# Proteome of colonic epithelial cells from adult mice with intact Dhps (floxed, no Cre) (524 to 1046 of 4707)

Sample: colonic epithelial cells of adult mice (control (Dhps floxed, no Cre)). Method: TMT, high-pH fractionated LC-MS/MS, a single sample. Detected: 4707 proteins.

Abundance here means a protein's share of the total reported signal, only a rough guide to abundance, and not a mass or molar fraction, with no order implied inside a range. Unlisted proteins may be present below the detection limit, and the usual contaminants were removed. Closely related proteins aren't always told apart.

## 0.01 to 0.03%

| Gene | Name |
| --- | --- |
| Aadac | Arylacetamide deacetylase |
| Abcc3 | ATP-binding cassette sub-family C member 3 |
| Abhd11 | sn-1-specific diacylglycerol lipase ABHD11 |
| Abhd6 | Monoacylglycerol lipase ABHD6 |
| Acad8 | Isobutyryl-CoA dehydrogenase, mitochondrial |
| Acbd3 | Golgi resident protein GCP60 |
| Acot13 | Acyl-coenzyme A thioesterase 13 |
| Acot8 | Acyl-coenzyme A thioesterase 8 |
| Acsl1 | Long-chain-fatty-acid--CoA ligase 1 |
| Actn1 | Alpha-actinin-1 |
| Actr2 | Actin-related protein 2 |
| Adh5 | Alcohol dehydrogenase class-3 |
| Adk | Adenosine kinase |
| Agpat4 | 1-acyl-sn-glycerol-3-phosphate acyltransferase delta |
| Ahcy | Adenosylhomocysteinase |
| Akr1a1 | Aldo-keto reductase family 1 member A1 |
| Akr1c13 | Aldo-keto reductase family 1 member C13 |
| Alb | Albumin |
| Alcam | CD166 antigen |
| Aldh1l1 | Cytosolic 10-formyltetrahydrofolate dehydrogenase |
| Aldh4a1 | Delta-1-pyrroline-5-carboxylate dehydrogenase, mitochondrial |
| Aldh5a1 | Succinate-semialdehyde dehydrogenase, mitochondrial |
| Aldh9a1 | 4-trimethylaminobutyraldehyde dehydrogenase |
| Aldob | Fructose-bisphosphate aldolase B |
| Alyref | THO complex subunit 4 |
| Ang4 | Angiogenin-4 |
| Anp32a | Acidic leucine-rich nuclear phosphoprotein 32 family member A |
| Anxa3 | Annexin A3 |
| Anxa5 | Annexin A5 |
| Anxa6 | Annexin A6 |
| Anxa7 | Annexin A7 |
| Ap1g1 | AP-1 complex subunit gamma-1 |
| Ap1m2 | AP-1 complex subunit mu-2 |
| Ap2a1 | AP-2 complex subunit alpha-1 |
| Ap2b1 | AP-2 complex subunit beta |
| Ap2m1 | AP-2 complex subunit mu |
| Api5 | Apoptosis inhibitor 5 |
| Apmap | Adipocyte plasma membrane-associated protein |
| Apoo | MICOS complex subunit Mic26 |
| Aqp4 | Aquaporin-4 |
| Arf3 | ADP-ribosylation factor 3 |
| Arf4 | ADP-ribosylation factor 4 |
| Arf5 | ADP-ribosylation factor 5 |
| Arfgap3 | ADP-ribosylation factor GTPase-activating protein 3 |
| Arhgap1 | Rho GTPase-activating protein 1 |
| Arhgdia | Rho GDP-dissociation inhibitor 1 |
| Arl6ip5 | PRA1 family protein 3 |
| Arl8b | ADP-ribosylation factor-like protein 8B |
| Armc10 | Armadillo repeat-containing protein 10 |
| Arpc1b | Actin-related protein 2/3 complex subunit 1B |
| Arpc3 | Actin-related protein 2/3 complex subunit 3 |
| Arpc4 | Actin-related protein 2/3 complex subunit 4 |
| Arpc5 | Actin-related protein 2/3 complex subunit 5 |
| Asah1 | Acid ceramidase |
| Atad1 | Outer mitochondrial transmembrane helix translocase |
| Atad3a | ATPase family AAA domain-containing protein 3A |
| Atic | Bifunctional purine biosynthesis protein ATIC |
| Atl2 | Atlastin-2 |
| Atl3 | Atlastin-3 |
| Atp12a | Potassium-transporting ATPase alpha chain 2 |
| Atp13a1 | Endoplasmic reticulum transmembrane helix translocase |
| Atp6v0d1 | V-type proton ATPase subunit d 1 |
| Atp6v1a | V-type proton ATPase catalytic subunit A |
| Atp6v1b2 | V-type proton ATPase subunit B, brain isoform |
| Atp8b1 | Phospholipid-transporting ATPase IC |
| B2m | Beta-2-microglobulin |
| B3galt5 | Beta-1,3-galactosyltransferase 5 |
| B3gnt3 | N-acetyllactosaminide beta-1,3-N-acetylglucosaminyltransferase 3 |
| B4galnt1 | Beta-1,4 N-acetylgalactosaminyltransferase 1 |
| B4galt1 | Beta-1,4-galactosyltransferase 1 |
| Baiap2l1 | BAR/IMD domain-containing adapter protein 2-like 1 |
| Bcas1 | Breast carcinoma-amplified sequence 1 homolog |
| Bcat2 | Branched-chain-amino-acid aminotransferase, mitochondrial |
| Bphl | Serine hydrolase BPHL |
| Bpnt2 | Golgi-resident adenosine 3',5'-bisphosphate 3'-phosphatase |
| Btf3 | Transcription factor BTF3 |
| Bzw1 | eIF5-mimic protein 2 |
| C1galt1 | Glycoprotein-N-acetylgalactosamine 3-beta-galactosyltransferase 1 |
| C1galt1c1 | C1GALT1-specific chaperone 1 |
| C1qbp | Complement component 1 Q subcomponent-binding protein, mitochondrial |
| Ca4 | Carbonic anhydrase 4 |
| Cand1 | Cullin-associated NEDD8-dissociated protein 1 |
| Cant1 | Soluble calcium-activated nucleotidase 1 |
| Capn1 | Calpain-1 catalytic subunit |
| Capzb | F-actin-capping protein subunit beta |
| Cast | Calpastatin |
| Ccar1 | Cell division cycle and apoptosis regulator protein 1 |
| Ccar2 | Cell cycle and apoptosis regulator protein 2 |
| Ccdc47 | PAT complex subunit CCDC47 |
| Cct7 | T-complex protein 1 subunit eta |
| Cd2ap | CD2-associated protein |
| Cd38 | ADP-ribosyl cyclase/cyclic ADP-ribose hydrolase 1 |
| Cd63 | CD63 antigen |
| Cdhr5 | Cadherin-related family member 5 |
| Cers6 | Ceramide synthase 6 |
| Cgn | Cingulin |
| Chd4 | Chromodomain-helicase-DNA-binding protein 4 |
| Chga | Chromogranin-A |
| Chgb | Secretogranin-1 |
| Cisd2 | CDGSH iron-sulfur domain-containing protein 2 |
| Clint1 | Clathrin interactor 1 |
| Clpp | ATP-dependent Clp protease proteolytic subunit, mitochondrial |
| Clptm1 | Putative lipid scramblase CLPTM1 |
| Clpx | ATP-dependent clpX-like chaperone, mitochondrial |
| Clta | Clathrin light chain A |
| Cmas | N-acylneuraminate cytidylyltransferase |
| Coa3 | Cytochrome c oxidase assembly factor 3 homolog, mitochondrial |
| Cope | Coatomer subunit epsilon |
| Coq9 | Ubiquinone biosynthesis protein COQ9, mitochondrial |
| Coro1b | Coronin-1B |
| Coro1c | Coronin-1C |
| Coro2a | Coronin-2A |
| Cox17 | Cytochrome c oxidase copper chaperone |
| Crat | Carnitine O-acetyltransferase |
| Ctsb | Cathepsin B |
| Ctss | Cathepsin S |
| Cux1 | Protein CASP |
| Cxadr | Coxsackievirus and adenovirus receptor homolog |
| Cyb5b | Cytochrome b5 type B |
| Cyp2s1 | Cytochrome P450 2S1 |
| Cyp3a13 | Cytochrome P450 3A13 |
| Cyp51a1 | Lanosterol 14-alpha demethylase |
| Dars1 | Aspartate--tRNA ligase, cytoplasmic |
| Dctn1 | Dynactin subunit 1 |
| Dctn2 | Dynactin subunit 2 |
| Ddb1 | DNA damage-binding protein 1 |
| Ddx3x | ATP-dependent RNA helicase DDX3X |
| Dhcr7 | 7-dehydrocholesterol reductase |
| Dhrs1 | Dehydrogenase/reductase SDR family member 1 |
| Dhrs7b | Dehydrogenase/reductase SDR family member 7B |
| Dhx15 | ATP-dependent RNA helicase DHX15 |
| Dhx9 | ATP-dependent RNA helicase A |
| Dlg1 | Disks large homolog 1 |
| Dmbt1 | Scavenger receptor cysteine-rich domain-containing protein DMBT1 |
| Dnaja2 | DnaJ homolog subfamily A member 2 |
| Dnajb11 | DnaJ homolog subfamily B member 11 |
| Dnajc11 | DnaJ homolog subfamily C member 11 |
| Dnm2 | Dynamin-2 |
| Dpysl2 | Dihydropyrimidinase-related protein 2 |
| Dsc2 | Desmocollin-2 |
| Dynll1 | Dynein light chain 1, cytoplasmic |
| Ech1 | Delta(3,5)-Delta(2,4)-dienoyl-CoA isomerase, mitochondrial |
| Eea1 | Early endosome antigen 1 |
| Eef1d | Elongation factor 1-delta |
| Eftud2 | 116 kDa U5 small nuclear ribonucleoprotein component |
| Eif3a | Eukaryotic translation initiation factor 3 subunit A |
| Eif3b | Eukaryotic translation initiation factor 3 subunit B |
| Eif3c | Eukaryotic translation initiation factor 3 subunit C |
| Eif4a3 | Eukaryotic initiation factor 4A-III |
| Eif4g1 | Eukaryotic translation initiation factor 4 gamma 1 |
| Eif5a | Eukaryotic translation initiation factor 5A-1 |
| Elapor1 | Endosome/lysosome-associated apoptosis and autophagy regulator 1 |
| Elavl1 | ELAV-like protein 1 |
| Emc1 | ER membrane protein complex subunit 1 |
| Endod1 | Endonuclease domain-containing 1 protein |
| Epb41l3 | Band 4.1-like protein 3 |
| Eppk1 | Epiplakin |
| Ergic1 | Endoplasmic reticulum-Golgi intermediate compartment protein 1 |
| Ermp1 | Endoplasmic reticulum metallopeptidase 1 |
| Esyt1 | Extended synaptotagmin-1 |
| Esyt2 | Extended synaptotagmin-2 |
| Exog | Nuclease EXOG, mitochondrial |
| F11r | Junctional adhesion molecule A |
| Fabp2 | Fatty acid-binding protein, intestinal |
| Fahd1 | Oxaloacetate tautomerase FAHD1, mitochondrial |
| Fam136a | Protein FAM136A |
| Fdx1 | Adrenodoxin, mitochondrial |
| Fech | Ferrochelatase, mitochondrial |
| Fkbp2 | Peptidyl-prolyl cis-trans isomerase FKBP2 |
| Fkbp4 | Peptidyl-prolyl cis-trans isomerase FKBP4 |
| Fkbp8 | Peptidyl-prolyl cis-trans isomerase FKBP8 |
| Fmo5 | Flavin-containing monooxygenase 5 |
| Fuca1 | Tissue alpha-L-fucosidase |
| Fus | RNA-binding protein FUS |
| Fut2 | Galactoside alpha-(1,2)-fucosyltransferase 2 |
| Fut8 | Alpha-(1,6)-fucosyltransferase |
| G6pdx | Glucose-6-phosphate 1-dehydrogenase X |
| Galnt1 | Polypeptide N-acetylgalactosaminyltransferase 1 |
| Galnt12 | Polypeptide N-acetylgalactosaminyltransferase 12 |
| Galnt5 | Polypeptide N-acetylgalactosaminyltransferase 5 |
| Galnt6 | Polypeptide N-acetylgalactosaminyltransferase 6 |
| Gcc2 | GRIP and coiled-coil domain-containing protein 2 |
| Gcdh | Glutaryl-CoA dehydrogenase, mitochondrial |
| Gcg | Pro-glucagon |
| Gcnt3 | Beta-1,3-galactosyl-O-glycosyl-glycoprotein beta-1,6-N-acetylglucosaminyltransferase 3 |
| Gdi2 | Rab GDP dissociation inhibitor beta |
| Gdpd1 | Lysophospholipase D GDPD1 |
| Gfm1 | Elongation factor G, mitochondrial |
| Ggh | Gamma-glutamyl hydrolase |
| Glod4 | Glyoxalase domain-containing protein 4 |
| Glrx5 | Glutaredoxin-related protein 5, mitochondrial |
| Gls | Glutaminase kidney isoform, mitochondrial |
| Gna13 | Guanine nucleotide-binding protein subunit alpha-13 |
| Gng12 | Guanine nucleotide-binding protein G(I)/G(S)/G(O) subunit gamma-12 |
| Golga2 | Golgin subfamily A member 2 |
| Golga5 | Golgin subfamily A member 5 |
| Golph3l | Golgi phosphoprotein 3-like |
| Gorasp2 | Golgi reassembly-stacking protein 2 |
| Gosr1 | Golgi SNAP receptor complex member 1 |
| Gpd1l | Glycerol-3-phosphate dehydrogenase 1-like protein |
| Gstm2 | Glutathione S-transferase Mu 2 |
| H1-0 | Histone H1.0 |
| H1-1 | Histone H1.1 |
| H1-2 | Histone H1.2 |
| H2-D1 | H-2 class I histocompatibility antigen, D-B alpha chain |
| H2ax | Histone H2AX |
| H2az1 | Histone H2A.Z |
| Hdac1 | Histone deacetylase 1 |
| Heph | Hephaestin |
| Hexa | Beta-hexosaminidase subunit alpha |
| Hibadh | 3-hydroxyisobutyrate dehydrogenase, mitochondrial |
| Hid1 | Protein HID1 |
| Hint2 | Adenosine 5'-monophosphoramidase HINT2 |
| Hnrnpa0 | Heterogeneous nuclear ribonucleoprotein A0 |
| Hnrnpa1 | Heterogeneous nuclear ribonucleoprotein A1 |
| Hnrnpf | Heterogeneous nuclear ribonucleoprotein F |
| Hsd17b10 | 3-hydroxyacyl-CoA dehydrogenase type-2 |
| Hsdl2 | Hydroxysteroid dehydrogenase-like protein 2 |
| Igkc | Immunoglobulin kappa constant |
| Ilvbl | 2-hydroxyacyl-CoA lyase 2 |
| Isoc2a | Isochorismatase domain-containing protein 2A |
| Itga2 | Integrin alpha-2 |
| Kars1 | Lysine--tRNA ligase |
| Kgd4 | Alpha-ketoglutarate dehydrogenase component 4 |
| Khdrbs1 | KH domain-containing, RNA-binding, signal transduction-associated protein 1 |
| Kif5b | Kinesin-1 heavy chain |
| Klk1 | Kallikrein-1 |
| Ktn1 | Kinectin |
| Lasp1 | LIM and SH3 domain protein 1 |
| Lcp1 | Plastin-2 |
| Lmnb2 | Lamin-B2 |
| Lrba | Lipopolysaccharide-responsive and beige-like anchor protein |
| Lrpap1 | Alpha-2-macroglobulin receptor-associated protein |
| Lta4h | Leukotriene A-4 hydrolase |
| M6pr | Cation-dependent mannose-6-phosphate receptor |
| Magt1 | Dolichyl-diphosphooligosaccharide--protein glycosyltransferase subunit MAGT1 |
| Matr3 | Matrin-3 |
| Mccc1 | Methylcrotonoyl-CoA carboxylase subunit alpha, mitochondrial |
| Mccc2 | Methylcrotonoyl-CoA carboxylase beta chain, mitochondrial |
| Mgst1 | Microsomal glutathione S-transferase 1 |
| Mia2 | Melanoma inhibitory activity protein 2 |
| Micos13 | MICOS complex subunit MIC13 |
| Micu1 | Calcium uptake protein 1, mitochondrial |
| Mogs | Mannosyl-oligosaccharide glucosidase |
| Mpc2 | Mitochondrial pyruvate carrier 2 |
| Mptx1 | Mucosal pentraxin |
| Mrpl11 | Large ribosomal subunit protein uL11m |
| Mrpl13 | Large ribosomal subunit protein uL13m |
| Mrpl3 | Large ribosomal subunit protein uL3m |
| Mrpl58 | Large ribosomal subunit protein mL62 |
| Mrpl9 | Large ribosomal subunit protein bL9m |
| Mrps22 | Small ribosomal subunit protein mS22 |
| Mrps35 | Small ribosomal subunit protein mS35 |
| Mrps5 | Small ribosomal subunit protein uS5m |
| Mta2 | Metastasis-associated protein MTA2 |
| Mtatp8 | ATP synthase F(0) complex subunit 8 |
| Mtdh | Protein LYRIC |
| Mthfd1 | C-1-tetrahydrofolate synthase, cytoplasmic |
| Mthfd1l | Monofunctional C1-tetrahydrofolate synthase, mitochondrial |
| Mtnd5 | NADH-ubiquinone oxidoreductase chain 5 |
| Mtx2 | Metaxin-2 |
| Mybbp1a | Myb-binding protein 1A |
| Mydgf | Myeloid-derived growth factor |
| Myh14 | Myosin-14 |
| Myl6 | Myosin light polypeptide 6 |
| Myo1a | Unconventional myosin-Ia |
| Myo1d | Unconventional myosin-Id |
| Myo6 | Unconventional myosin-VI |
| Myof | Myoferlin |
| Naga | Alpha-N-acetylgalactosaminidase |
| Napa | Alpha-soluble NSF attachment protein |
| Nars1 | Asparagine--tRNA ligase, cytoplasmic |
| Nceh1 | Neutral cholesterol ester hydrolase 1 |
| Ncln | BOS complex subunit NCLN |
| Ndrg1 | Protein NDRG1 |
| Ndufb11 | NADH dehydrogenase [ubiquinone] 1 beta subcomplex subunit 11, mitochondrial |
| Ndufb3 | NADH dehydrogenase [ubiquinone] 1 beta subcomplex subunit 3 |
| Ndufb4 | NADH dehydrogenase [ubiquinone] 1 beta subcomplex subunit 4 |
| Ndufb6 | NADH dehydrogenase [ubiquinone] 1 beta subcomplex subunit 6 |
| Ndufb7 | NADH dehydrogenase [ubiquinone] 1 beta subcomplex subunit 7 |
| Ndufb8 | NADH dehydrogenase [ubiquinone] 1 beta subcomplex subunit 8, mitochondrial |
| Ndufc2 | NADH dehydrogenase [ubiquinone] 1 subunit C2 |
| Ndufs5 | NADH dehydrogenase [ubiquinone] iron-sulfur protein 5 |
| Ndufv3 | NADH dehydrogenase [ubiquinone] flavoprotein 3, mitochondrial |
| Nfs1 | Cysteine desulfurase |
| Nherf1 | Na(+)/H(+) exchange regulatory cofactor NHE-RF1 |
| Nipsnap1 | Protein NipSnap homolog 1 |
| Npc2 | NPC intracellular cholesterol transporter 2 |
| Nsdhl | Sterol-4-alpha-carboxylate 3-dehydrogenase, decarboxylating |
| Nudt19 | Acyl-coenzyme A diphosphatase NUDT19 |
| Nudt21 | Cleavage and polyadenylation specificity factor subunit 5 |
| Nup210 | Nuclear pore membrane glycoprotein 210 |
| Nup93 | Nuclear pore complex protein Nup93 |
| Oas1a | 2'-5'-oligoadenylate synthase 1A |
| Ociad1 | OCIA domain-containing protein 1 |
| Osbp | Oxysterol-binding protein 1 |
| Pa2g4 | Proliferation-associated protein 2G4 |
| Papss2 | Bifunctional 3'-phosphoadenosine 5'-phosphosulfate synthase 2 |
| Park7 | Parkinson disease protein 7 homolog |
| Pck2 | Phosphoenolpyruvate carboxykinase [GTP], mitochondrial |
| Pcyox1 | Prenylcysteine oxidase 1 |
| Pdhx | Pyruvate dehydrogenase protein X component, mitochondrial |
| Pdk3 | [Pyruvate dehydrogenase (acetyl-transferring)] kinase isozyme 3, mitochondrial |
| Pdlim1 | PDZ and LIM domain protein 1 |
| Pds5b | Sister chromatid cohesion protein PDS5 homolog B |
| Pgam1 | Phosphoglycerate mutase 1 |
| Pgrmc1 | Membrane-associated progesterone receptor component 1 |
| Pigt | GPI-anchor transamidase component PIGT |
| Pla2g4c | Cytosolic phospholipase A2 gamma |
| Plcb3 | 1-phosphatidylinositol 4,5-bisphosphate phosphodiesterase beta-3 |
| Plekha6 | Pleckstrin homology domain-containing family A member 6 |
| Plxnb2 | Plexin-B2 |
| Pmm2 | Phosphomannomutase 2 |
| Pmpca | Mitochondrial-processing peptidase subunit alpha |
| Pnpt1 | Polyribonucleotide nucleotidyltransferase 1, mitochondrial |
| Polr2a | DNA-directed RNA polymerase II subunit RPB1 |
| Pon2 | Serum paraoxonase/arylesterase 2 |
| Pon3 | Serum paraoxonase/lactonase 3 |
| Ppa1 | Inorganic pyrophosphatase |
| Ppp1cc | Serine/threonine-protein phosphatase PP1-gamma catalytic subunit |
| Ppp2r1a | Serine/threonine-protein phosphatase 2A 65 kDa regulatory subunit A alpha isoform |
| Prdx3 | Thioredoxin-dependent peroxide reductase, mitochondrial |
| Preb | Guanine nucleotide-exchange factor SEC12 |
| Prkar2a | cAMP-dependent protein kinase type II-alpha regulatory subunit |
| Prpf19 | Pre-mRNA-processing factor 19 |
| Psma1 | Proteasome subunit alpha type-1 |
| Psma3 | Proteasome subunit alpha type-3 |
| Psma4 | Proteasome subunit alpha type-4 |
| Psma7 | Proteasome subunit alpha type-7 |
| Psmc1 | 26S proteasome regulatory subunit 4 |
| Psmc2 | 26S proteasome regulatory subunit 7 |
| Psmc3 | 26S proteasome regulatory subunit 6A |
| Psmd1 | 26S proteasome non-ATPase regulatory subunit 1 |
| Psmd11 | 26S proteasome non-ATPase regulatory subunit 11 |
| Psmd14 | 26S proteasome non-ATPase regulatory subunit 14 |
| Psmd2 | 26S proteasome non-ATPase regulatory subunit 2 |
| Psme1 | Proteasome activator complex subunit 1 |
| Psme2 | Proteasome activator complex subunit 2 |
| Ptcd3 | Small ribosomal subunit protein mS39 |
| Ptges2 | Prostaglandin E synthase 2 |
| Ptgr3 | Prostaglandin reductase-3 |
| Puf60 | Poly(U)-binding-splicing factor PUF60 |
| Pycard | Apoptosis-associated speck-like protein containing a CARD |
| Pycr2 | Pyrroline-5-carboxylate reductase 2 |
| Pygb | Glycogen phosphorylase, brain form |
| Rab18 | Ras-related protein Rab-18 |
| Rab35 | Ras-related protein Rab-35 |
| Rab3d | Ras-related protein Rab-3D |
| Rab5c | Ras-related protein Rab-5C |
| Rab8a | Ras-related protein Rab-8A |
| Rac1 | Ras-related C3 botulinum toxin substrate 1 |
| Rad23b | UV excision repair protein RAD23 homolog B |
| Ralb | Ras-related protein Ral-B |
| Raly | RNA-binding protein Raly |
| Ran | GTP-binding nuclear protein Ran |
| Rangap1 | Ran GTPase-activating protein 1 |
| Rars1 | Arginine--tRNA ligase, cytoplasmic |
| Rbbp7 | Histone-binding protein RBBP7 |
| Rbm14 | RNA-binding protein 14 |
| Rbmxl1 | RNA binding motif protein, X-linked-like-1 |
| Rdh11 | Retinol dehydrogenase 11 |
| Reep5 | Receptor expression-enhancing protein 5 |
| Rer1 | Protein RER1 |
| Rhot2 | Mitochondrial Rho GTPase 2 |
| Rnh1 | Ribonuclease inhibitor |
| Rpl10 | Large ribosomal subunit protein uL16 |
| Rpl10a | Large ribosomal subunit protein uL1 |
| Rpl13a | Large ribosomal subunit protein uL13 |
| Rpl15 | Large ribosomal subunit protein eL15 |
| Rpl17 | Large ribosomal subunit protein uL22 |
| Rpl18a | Large ribosomal subunit protein eL20 |
| Rpl19 | Large ribosomal subunit protein eL19 |
| Rpl21 | Large ribosomal subunit protein eL21 |
| Rpl23 | Large ribosomal subunit protein uL14 |
| Rpl23a | Large ribosomal subunit protein uL23 |
| Rpl24 | Large ribosomal subunit protein eL24 |
| Rpl26 | Large ribosomal subunit protein uL24 |
| Rpl27 | Large ribosomal subunit protein eL27 |
| Rpl27a | Large ribosomal subunit protein uL15 |
| Rpl28 | Large ribosomal subunit protein eL28 |
| Rpl29 | Large ribosomal subunit protein eL29 |
| Rpl30 | Large ribosomal subunit protein eL30 |
| Rpl31 | Large ribosomal subunit protein eL31 |
| Rpl34 | Large ribosomal subunit protein eL34 |
| Rpl35 | Large ribosomal subunit protein uL29 |
| Rpl35a | Large ribosomal subunit protein eL33 |
| Rpl36a | Large ribosomal subunit protein eL42 |
| Rpl37 | Large ribosomal subunit protein eL37 |
| Rpl37a | Large ribosomal subunit protein eL43 |
| Rpl9 | Large ribosomal subunit protein uL6 |
| Rplp2 | Large ribosomal subunit protein P2 |
| Rps12 | Small ribosomal subunit protein eS12 |
| Rps16 | Small ribosomal subunit protein uS9 |
| Rps17 | Small ribosomal subunit protein eS17 |
| Rps18 | Small ribosomal subunit protein uS13 |
| Rps20 | Small ribosomal subunit protein uS10 |
| Rps21 | Small ribosomal subunit protein eS21 |
| Rps23 | Small ribosomal subunit protein uS12 |
| Rps24 | Small ribosomal subunit protein eS24 |
| Rps25 | Small ribosomal subunit protein eS25 |
| Rps28 | Small ribosomal subunit protein eS28 |
| Rps5 | Small ribosomal subunit protein uS7 |
| Rps6 | Small ribosomal subunit protein eS6 |
| Rps6ka1 | Ribosomal protein S6 kinase alpha-1 |
| Rps7 | Small ribosomal subunit protein eS7 |
| Rps8 | Small ribosomal subunit protein eS8 |
| Rps9 | Small ribosomal subunit protein uS4 |
| Rpsa | Small ribosomal subunit protein uS2 |
| Rtn3 | Reticulon-3 |
| Rtn4 | Reticulon-4 |
| Ruvbl1 | RuvB-like 1 |
| S100a10 | Protein S100-A10 |
| S100a14 | Protein S100-A14 |
| S100a9 | Protein S100-A9 |
| Saa1 | Serum amyloid A-1 protein |
| Samm50 | Sorting and assembly machinery component 50 homolog |
| Scfd1 | Sec1 family domain-containing protein 1 |
| Sdf4 | 45 kDa calcium-binding protein |
| Sdhc | Succinate dehydrogenase cytochrome b560 subunit, mitochondrial |
| Sdhd | Succinate dehydrogenase [ubiquinone] cytochrome b small subunit, mitochondrial |
| Sec22b | Vesicle-trafficking protein SEC22b |
| Sec61b | Protein transport protein Sec61 subunit beta |
| Sec62 | Translocation protein SEC62 |
| Sec63 | Translocation protein SEC63 homolog |
| Selenof | Selenoprotein F |
| Serbp1 | SERPINE1 mRNA-binding protein 1 |
| Serhl | Serine hydrolase-like protein |
| Serpinb1a | Leukocyte elastase inhibitor A |
| Serpinb6 | Serpin B6 |
| Sf3a1 | Splicing factor 3A subunit 1 |
| Sf3a3 | Splicing factor 3A subunit 3 |
| Sf3b3 | Splicing factor 3B subunit 3 |
| Sfxn1 | Sideroflexin-1 |
| Sgpl1 | Sphingosine-1-phosphate lyase 1 |
| Shmt2 | Serine hydroxymethyltransferase, mitochondrial |
| Skp1 | S-phase kinase-associated protein 1 |
| Slc12a7 | Solute carrier family 12 member 7 |
| Slc1a5 | Neutral amino acid transporter B(0) |
| Slc25a12 | Electrogenic aspartate/glutamate antiporter SLC25A12, mitochondrial |
| Slc25a13 | Electrogenic aspartate/glutamate antiporter SLC25A13, mitochondrial |
| Slc25a35 | Solute carrier family 25 member 35 |
| Slc25a4 | ADP/ATP translocase 1 |
| Slc26a2 | Sulfate transporter |
| Slc26a3 | Chloride anion exchanger |
| Slc27a4 | Long-chain fatty acid transport protein 4 |
| Slc35c1 | GDP-fucose transporter 1 |
| Slc39a7 | Zinc transporter SLC39A7 |
| Slc3a2 | Amino acid transporter heavy chain SLC3A2 |
| Slc44a1 | Choline transporter-like protein 1 |
| Slc4a7 | Sodium bicarbonate cotransporter 3 |
| Smarcc2 | SWI/SNF complex subunit SMARCC2 |
| Smpdl3a | Cyclic GMP-AMP phosphodiesterase SMPDL3A |
| Snrnp70 | U1 small nuclear ribonucleoprotein 70 kDa |
| Snrpa | U1 small nuclear ribonucleoprotein A |
| Snrpd2 | Small nuclear ribonucleoprotein Sm D2 |
| Snrpd3 | Small nuclear ribonucleoprotein Sm D3 |
| Snu13 | NHP2-like protein 1 |
| Sord | Sorbitol dehydrogenase |
| Sort1 | Sortilin |
| Sptlc1 | Serine palmitoyltransferase 1 |
| Sptlc2 | Serine palmitoyltransferase 2 |
| Srpra | Signal recognition particle receptor subunit alpha |
| Srprb | Signal recognition particle receptor subunit beta |
| Srrm2 | Serine/arginine repetitive matrix protein 2 |
| Srrt | Serrate RNA effector molecule homolog |
| Srsf1 | Serine/arginine-rich splicing factor 1 |
| Ssb | Lupus La protein homolog |
| Ssr4 | Translocon-associated protein subunit delta |
| St13 | Hsc70-interacting protein |
| St3gal4 | CMP-N-acetylneuraminate-beta-galactosamide-alpha-2,3-sialyltransferase 4 |
| Stoml2 | Stomatin-like protein 2, mitochondrial |
| Stx5 | Syntaxin-5 |
| Sub1 | Activated RNA polymerase II transcriptional coactivator p15 |
| Sult1a1 | Sulfotransferase 1A1 |
| Sult1d1 | Sulfotransferase 1 family member D1 |
| Syncrip | Heterogeneous nuclear ribonucleoprotein Q |
| Syngr2 | Synaptogyrin-2 |
| Tapbp | Tapasin |
| Tardbp | TAR DNA-binding protein 43 |
| Tbrg4 | FAST kinase domain-containing protein 4 |
| Tcof1 | Treacle protein |
| Tcp1 | T-complex protein 1 subunit alpha |
| Tf | Serotransferrin |
| Tfrc | Transferrin receptor protein 1 |
| Timm50 | Mitochondrial import inner membrane translocase subunit TIM50 |
| Timm8b | Mitochondrial import inner membrane translocase subunit Tim8 B |
| Tjp2 | Tight junction protein 2 |
| Tln2 | Talin-2 |
| Tm9sf1 | Transmembrane 9 superfamily member 1 |
| Tmem109 | Voltage-gated monoatomic cation channel TMEM109 |
| Tmem214 | Transmembrane protein 214 |
| Tmem43 | Transmembrane protein 43 |
| Tmpo | Lamina-associated polypeptide 2, isoforms alpha/zeta |
| Tmx1 | Thioredoxin-related transmembrane protein 1 |
| Tmx3 | Protein disulfide-isomerase TMX3 |
| Tomm40 | Mitochondrial import receptor subunit TOM40 homolog |
| Tomm5 | Mitochondrial import receptor subunit TOM5 homolog |
| Tpd52l2 | Tumor protein D54 |
| Tpm1 | Tropomyosin alpha-1 chain |
| Tpm4 | Tropomyosin alpha-4 chain |
| Tpt1 | Translationally-controlled tumor protein |
| Tram1 | Translocating chain-associated membrane protein 1 |
| Trim28 | Transcription intermediary factor 1-beta |
| Tsfm | Elongation factor Ts, mitochondrial |
| Tspan1 | Tetraspanin-1 |
| Tuba4a | Tubulin alpha-4A chain |
| Txndc12 | Thioredoxin domain-containing protein 12 |
| Ube2l3 | Ubiquitin-conjugating enzyme E2 L3 |
| Ube2n | Ubiquitin-conjugating enzyme E2 N |
| Ugp2 | UTP--glucose-1-phosphate uridylyltransferase |
| Ugt1a1 | UDP-glucuronosyltransferase 1A1 |
| Ugt2a3 | UDP-glucuronosyltransferase 2A3 |
| Uqcr10 | Cytochrome b-c1 complex subunit 9 |
| Uso1 | General vesicular transport factor p115 |
| Vapb | Vesicle-associated membrane protein-associated protein B |
| Vars1 | Valine--tRNA ligase |
| Vim | Vimentin |
| Wars1 | Tryptophan--tRNA ligase, cytoplasmic |
| Yars1 | Tyrosine--tRNA ligase, cytoplasmic |
| Yme1l1 | ATP-dependent zinc metalloprotease YME1L1 |
| Ywhae | 14-3-3 protein epsilon |
| Ywhag | 14-3-3 protein gamma |
| Ywhaq | 14-3-3 protein theta |